Canis lupus ATP6V1B2, Vacuolar proton pump subunit B

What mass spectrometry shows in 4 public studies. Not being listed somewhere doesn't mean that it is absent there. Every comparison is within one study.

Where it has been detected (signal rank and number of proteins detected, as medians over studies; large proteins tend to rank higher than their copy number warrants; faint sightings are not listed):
- endothelial colony-forming cells  no. 150 of 7200 (1 study)
- mammary tumor  no. 590 of 2000 (1 study)
- SI-6 cells (Canis lupus familiaris with Influenza A virus)  no. 550 of 1300 (1 study)
- MDCK cells (Canis lupus familiaris with Influenza A virus)  no. 590 of 1300 (1 study)

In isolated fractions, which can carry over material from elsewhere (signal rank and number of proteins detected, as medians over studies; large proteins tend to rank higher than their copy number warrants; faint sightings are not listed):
- dog uterine stromal cells, extracellular vesicles  no. 440 of 2200 (1 study)